**BOS1, Note:Similar to BOS1 Protein transport protein BOS1 (Yarrowia lipolytica (strain CLIB 122 / E 150)) in Yarrowia lipolytica**

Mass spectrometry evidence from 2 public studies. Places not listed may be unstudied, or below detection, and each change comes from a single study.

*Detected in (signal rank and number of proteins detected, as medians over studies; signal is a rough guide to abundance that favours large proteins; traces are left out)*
• cultured cells  no. 1500 of 4500 (1 study)

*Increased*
• 29 h vs 8 h [Yarrowia lipolytica W29 cells in a time-course culture]: 1.6x (n=2)
• 50 h vs 8 h [Yarrowia lipolytica W29 cells in a time-course culture]: 1.5x (n=3)